SM 36:1;O2

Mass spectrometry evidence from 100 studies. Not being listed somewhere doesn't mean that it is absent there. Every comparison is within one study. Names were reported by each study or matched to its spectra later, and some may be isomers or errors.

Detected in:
- blood plasma (Homo sapiens); 8 studies
- blood serum (Homo sapiens); 7 studies
- liver (Mus musculus); 6 studies
- blood serum (Mus musculus); 5 studies
- blood plasma (Mus musculus); 4 studies
- heart (Mus musculus); 3 studies
- cerebral cortex (Mus musculus); 3 studies
- blood plasma (Rattus norvegicus); 3 studies
- blood serum (Rattus norvegicus); 3 studies
- MIA PaCa-2 cells (Homo sapiens); 2 studies
- ear skin (Mus musculus); 2 studies
- kidney (Mus musculus); 2 studies
- peritoneal macrophages (Mus musculus); 2 studies
- bone marrow-derived macrophages (Mus musculus); 2 studies
- basal ganglia (Mus musculus); 2 studies
- cerebellum (Mus musculus); 2 studies
- hippocampus (Mus musculus); 2 studies
- hypothalamus (Mus musculus); 2 studies
- medulla (Mus musculus); 2 studies
- midbrain (Mus musculus); 2 studies
- olfactory bulb (Mus musculus); 2 studies
- pons (Mus musculus); 2 studies
- thalamus (Mus musculus); 2 studies
- blood plasma (Bos taurus); 1 study
- uterine flush (Bos taurus); 1 study
- follicular fluid (Bos taurus); 1 study
- blood serum (Bos taurus); 1 study
- duodenum (Canis lupus familiaris); 1 study
- ileum (Canis lupus familiaris); 1 study
- colon (Canis lupus familiaris); 1 study
- 17CM98 cells (Canis lupus familiaris); 1 study
- Abram cells (Canis lupus familiaris); 1 study
- Angus cells (Canis lupus familiaris); 1 study
- Bliley cells (Canis lupus familiaris); 1 study
- C2 cells (Canis lupus familiaris); 1 study
- CML10C2 cells (Canis lupus familiaris); 1 study
- CML6M cells (Canis lupus familiaris); 1 study
- CMT12 cells (Canis lupus familiaris); 1 study
- CMT27 cells (Canis lupus familiaris); 1 study
- CTAC cells (Canis lupus familiaris); 1 study
- Cindy-HSA cells (Canis lupus familiaris); 1 study
- D17 cells (Canis lupus familiaris); 1 study
- DH82 cells (Canis lupus familiaris); 1 study
- Den-HSA cells (Canis lupus familiaris); 1 study
- Gracie cells (Canis lupus familiaris); 1 study
- HMPOS cells (Canis lupus familiaris); 1 study
- Jones cells (Canis lupus familiaris); 1 study
- Kinsey cells (Canis lupus familiaris); 1 study
- McKinley cells (Canis lupus familiaris); 1 study
- Moresco cells (Canis lupus familiaris); 1 study
- Nike cells (Canis lupus familiaris); 1 study
- OS24 cells (Canis lupus familiaris); 1 study
- OSA8 cells (Canis lupus familiaris); 1 study
- PARKS cells (Canis lupus familiaris); 1 study
- SB cells (Canis lupus familiaris); 1 study
- STSA-1 cells (Canis lupus familiaris); 1 study
- Tyler1 cells (Canis lupus familiaris); 1 study
- Tyler2 cells (Canis lupus familiaris); 1 study
- Yamane cells (Canis lupus familiaris); 1 study
- skeletal muscle (Danio rerio); 1 study
- HEK293 cells (Homo sapiens); 1 study
- MDA-MB-468 cells (Homo sapiens); 1 study
- urine (Homo sapiens); 1 study
- kidney (Homo sapiens); 1 study
- bronchoalveolar lavage fluid (Homo sapiens); 1 study
- cerebrospinal fluid (Homo sapiens); 1 study
- K562 cells (Homo sapiens); 1 study
- tongue (Homo sapiens); 1 study
- CD4+ T cells (Homo sapiens); 1 study
- Th17 cells (Homo sapiens); 1 study
- breast milk (Homo sapiens); 1 study
- subcutaneous adipose tissue (Homo sapiens); 1 study
- visceral adipose tissue (Homo sapiens); 1 study
- jejunum lumen (Homo sapiens); 1 study
- liver (Homo sapiens); 1 study
- 22Rv1 cells (Homo sapiens); 1 study
- BE(2) cells (Homo sapiens); 1 study
- CHLA-122 cells (Homo sapiens); 1 study
- CHLA-15 cells (Homo sapiens); 1 study
- induced pluripotent stem cells (Homo sapiens); 1 study
- pluripotent stem cells (Homo sapiens); 1 study
- definitive endoderm (Homo sapiens); 1 study
- anterior foregut endoderm (Homo sapiens); 1 study
- lung progenitor cells (Homo sapiens); 1 study
- HCT116 cells (Homo sapiens); 1 study
- stool (Homo sapiens); 1 study
- neutrophils (Homo sapiens); 1 study
- A375 cells (Homo sapiens); 1 study
- HCT116 spheroids (Homo sapiens); 1 study
- HT-29 spheroids (Homo sapiens); 1 study
- aortic valve (Homo sapiens); 1 study
- U2OS cells (Homo sapiens); 1 study
- PANC-1 cells (Homo sapiens); 1 study
- frontal cortex (Homo sapiens); 1 study
- blood (Homo sapiens); 1 study
- RCC4 cells (Homo sapiens); 1 study
- HT-1080 cells (Homo sapiens); 1 study
- adipocyte spheroids (Homo sapiens); 1 study
- white adipose tissue (Homo sapiens); 1 study
- A549 cells (Homo sapiens); 1 study
- juvenile whole animal (Metacarcinus magister); 1 study
- C2C12 cells (Mus musculus); 1 study
- adrenal gland (Mus musculus); 1 study
- brown adipose tissue (Mus musculus); 1 study
- eye (Mus musculus); 1 study
- testis (Mus musculus); 1 study
- white adipose tissue (Mus musculus); 1 study
- cecal contents (Mus musculus); 1 study
- proximal small intestine (Mus musculus); 1 study
- distal small intestine (Mus musculus); 1 study
- gastric antrum (Mus musculus); 1 study
- gastric corpus (Mus musculus); 1 study
- small intestine contents (Mus musculus); 1 study
- retina (Mus musculus); 1 study
- lung airways (Mus musculus); 1 study
- blood serum (Mus musculus with Toxoplasma gondii); 1 study
- adipose tissue (Mus musculus); 1 study
- lung (Mus musculus); 1 study
- liver tumor (Mus musculus); 1 study
- CD8+ T cells (Mus musculus); 1 study
- mPDAC1 cells (Mus musculus); 1 study
- pancreatic cancer cells (Mus musculus); 1 study
- feces (Mus musculus); 1 study
- cultured cells (Mycoplasma mycoides); 1 study
- blood serum (Oncorhynchus mykiss); 1 study
- hippocampus (Rattus norvegicus); 1 study
- gastrocnemius muscle (Rattus norvegicus); 1 study
- heart (Rattus norvegicus); 1 study
- kidney (Rattus norvegicus); 1 study
- lung (Rattus norvegicus); 1 study
- liver (Rattus norvegicus); 1 study
- brown adipose tissue (Rattus norvegicus); 1 study
- white adipose tissue (Rattus norvegicus); 1 study
- cultured cells (Trypanosoma brucei brucei); 1 study
- optic chiasm (Xenopus laevis); 1 study
- optic tectum (Xenopus laevis); 1 study

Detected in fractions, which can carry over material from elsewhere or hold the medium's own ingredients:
- culture medium (Cricetulus griseus); 1 study
- blood plasma, HDL (Homo sapiens); 1 study
- frontal cortex, extracellular vesicles (Homo sapiens); 1 study
- gastric antrum, isolated glands (Mus musculus); 1 study
- gastric corpus, isolated glands (Mus musculus); 1 study
- skeletal muscle, mitochondria (Mus musculus); 1 study
- kidney cortex, mitochondria (Rattus norvegicus); 1 study

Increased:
- SCD inhibitor CAY10566 vs vehicle, both on low oleic acid diet [blood plasma of B16F10 melanoma-bearing C57BL/6 mice]: 5.8-fold (n=6)
- high-fat diet vs low-fat control diet, before meal [blood plasma of rats fed a high-fat diet vs blood plasma of rats fed a low-fat control diet]: 2.3-fold (n=10)
- high-fat diet vs low-fat control diet, after meal [blood plasma of rats fed a high-fat diet vs blood plasma of rats fed a low-fat control diet]: 1.6-fold (n=10)
- high-fat diet vs chow diet, both with plain water [serum of adult male C57BL/6 mice]: 2.2-fold (n=11)
- Toxoplasma gondii infection (7 weeks) vs uninfected [serum of adult male C57BL/6 mice]: 1.8-fold (n=8)
- 3 months after delivery vs at delivery [breast milk of lactating women]: 1.6-fold (n=44)
- phosphoethanolamine (1 day) vs control medium [activated OT-I CD8+ T cells from mice expanded in culture]: 1.8-fold (n=5)
- phosphoethanolamine (3 days) vs control medium [activated OT-I CD8+ T cells from mice expanded in culture]: 2-fold (n=5)
- phosphoethanolamine (5 days) vs control medium [activated OT-I CD8+ T cells from mice expanded in culture]: 2.5-fold (n=5)
- 1 µM ARC39 (24 h) vs vehicle (0.1% DMSO) [human H1299 lung cancer cells]: 2.8-fold (n=3)
- outer layer of 3D spheroid vs 2D monolayer [human HCT 116 colon carcinoma cells]: 2.6-fold (n=4)
- palmitate vs ethanol vehicle [spent culture medium of human Huh7 cells grown in delipidated medium]: 1.5-fold (n=3)
- stearate vs ethanol vehicle [spent culture medium of human Huh7 cells grown in delipidated medium]: 2.1-fold (n=3)
- myriocin vs no myriocin, both on cis unsaturated high-fat diet [liver of Ldlr-/- mice fed a high-fat diet]: 2-fold (n=9)
- diabetic kidney disease vs healthy control [urine of adult human donors]: 2.4-fold (n=15)

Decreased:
- ranolazine vs no ranolazine, in vemurafenib-resistant cells [human A375 melanoma cells]: 2-fold (n=4)
- myriocin vs no myriocin, both on cis-unsaturated high-fat diet [plasma of Ldlr-/- mice fed a 60% high-fat diet for 16 weeks]: 1.5-fold (n=5)
- trans-unsaturated vs cis-unsaturated high-fat diet, no myriocin [plasma of Ldlr-/- mice fed a 60% high-fat diet for 16 weeks]: 1.7-fold (n=5)
- trans fat high-fat diet vs cis fat high-fat diet [blood plasma of Ldlr-/- mice fed a high-fat diet]: 3.9-fold (n=10)
- PFOA vs vehicle [liver of female humanized PPARa mice]: 2.3-fold (n=6)
- PFOA vs vehicle [liver of male humanized PPARa mice]: 2-fold (n=5)
- trans vs cis unsaturated high-fat diet [liver of Ldlr-/- mice fed a high-fat diet]: 3.4-fold (n=9)
- alpha-eleostearic acid (50 uM, 24 h) vs vehicle, in RPMI [mouse pancreatic ductal adenocarcinoma mPDAC1 cells cultured in RPMI]: 1.9-fold (n=3)
- alpha-eleostearic acid (50 uM, 24 h) vs vehicle, in TIFM [mouse pancreatic ductal adenocarcinoma mPDAC1 cells cultured in tumor interstitial fluid medium (TIFM)]: 1.6-fold (n=3)
- Alport syndrome vs diabetic kidney disease [urine of adult human donors]: 1.9-fold (n=15)

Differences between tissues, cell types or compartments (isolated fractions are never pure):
- bone marrow-derived macrophages vs resident peritoneal macrophages [Mus musculus]: 2.7-fold higher (n=6)
- liver vs kidney, both saline-treated [Mus musculus]: 4.6-fold higher (n=5)
- olfactory bulb vs cerebral cortex [brain regions of 92-week-old wild-type C57BL/6N mice]: 1.8-fold lower (n=15)